Title: Mus musculus Zinc finger protein 511 (Znf511)

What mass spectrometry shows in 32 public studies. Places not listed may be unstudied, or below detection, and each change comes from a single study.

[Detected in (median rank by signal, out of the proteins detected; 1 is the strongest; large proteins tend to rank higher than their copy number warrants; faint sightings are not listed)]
- retinal progenitor cells — #1100 of 4700 (1 study)
- mast cells — #2900 of 6600 (1 study)
- primary neurons — #3500 of 9200 (1 study)
- CGR8 cells — #2900 of 6000 (1 study)
- lung adenocarcinoma cells — #3400 of 5500 (1 study)
- neural progenitor cells — #3600 of 6300 (1 study)
- hepatoma cells — #4300 of 8600 (1 study)
- pancreatic cancer organoids — #3400 of 5100 (1 study)
- Th2 cells — #4300 of 7200 (2 studies, 3800 to 4700)
- embryonic stem cells — #3900 of 5900 (4 studies, 1600 to 5100)
- cytotoxic T cells — #4200 of 6000 (1 study)
- CD8+ T cells — #4500 of 7100 (5 studies, 4300 to 5000)
- Hepa 1-6 cells — #4800 of 7800 (1 study)
- bone marrow inflammatory monocytes — #4500 of 6700 (1 study)
- CD4+ T cells — #4800 of 7500 (2 studies)
- activated B cells — #5100 of 7800 (2 studies, 4900 to 5300)
- T cells — #5100 of 7400 (1 study)

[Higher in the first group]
- activated vs naive [primary B cells from mouse lymph nodes]: 3.9-fold (n=3)
- anti-CD40 + IL-4 (40 h) vs naive [B cells purified from lymph nodes of adult C57BL/6 mice]: 5-fold (n=3)
- anti-IgM + anti-CD40 (40 h) vs naive [B cells purified from lymph nodes of adult C57BL/6 mice]: 2.8-fold (n=3)
- anti-IgM + anti-CD40 + IL-4 (40 h) vs naive [B cells purified from lymph nodes of adult C57BL/6 mice]: 3.5-fold (n=3)
- anti-IgM + IL-4 (40 h) vs naive [B cells purified from lymph nodes of adult C57BL/6 mice]: 4.6-fold (n=3)
- 72 h of epiblast-like cell induction vs untreated [mouse embryonic stem cells (E14TG2a) differentiated towards epiblast-like cells]: 2.1-fold (n=4)

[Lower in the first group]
- Compound 27 Elovl1 inhibitor (7 days) vs vehicle [membrane fraction of bone marrow cells from INR leukemic mice co-cultured with bone marrow endothelial cells]: 1.7-fold (n=3)
- Slc6a6 (TauT) knockout vs wild type [Lin-negative leukemia stem cells sorted from spleens of leukemic mice]: 1.6-fold (n=5)
- round spermatids vs late diplotene spermatocytes [sorted male germ cells from mouse testis]: 1.6-fold (n=3)
- 14-week-old vs 4-week-old females [sciatic nerve of C57BL/6J mice]: quantified only in female 4 wk (n=3)